Homo sapiens ASPRV1 (Retroviral-like aspartic protease 1)

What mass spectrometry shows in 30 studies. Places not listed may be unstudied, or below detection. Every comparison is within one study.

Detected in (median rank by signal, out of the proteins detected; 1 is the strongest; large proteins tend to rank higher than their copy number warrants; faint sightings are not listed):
• stratum corneum — #22 of 3500 (1 study)
• organotypic epidermis — #100 of 6700 (1 study)
• epidermis of skin equivalent — #160 of 3700 (1 study)
• inner foreskin — #110 of 580 (1 study)
• outer foreskin — #120 of 600 (1 study)
• skin organoid epidermis — #560 of 7100 (1 study)
• epidermis — #220 of 1000 (3 studies, 64 to 960)
• sweat — #240 of 920 (2 studies, 230 to 240)
• hair shaft — #210 of 440 (1 study)
• skin — #600 of 1900 (14 studies, middle half 400 to 920)
• tumor interstitial fluid — #1100 of 2200 (1 study)
• head and neck squamous cell carcinoma tumor — #2500 of 9200 (1 study)
• melanoma tumor — #1600 of 2700 (1 study)
• melanoma — #3000 of 6100 (2 studies, 1700 to 4400)

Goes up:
• pan-cytokeratin-positive keratinocytes laser-microdissected from FFPE skin biopsies of people | toxic epidermal necrolysis vs healthy skin | quantified only in TEN (n=5)

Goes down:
• full-thickness skin biopsies from leg wounds of healthy older adults | 2 days after wounding vs 1 day after wounding | 1.4-fold (n=14)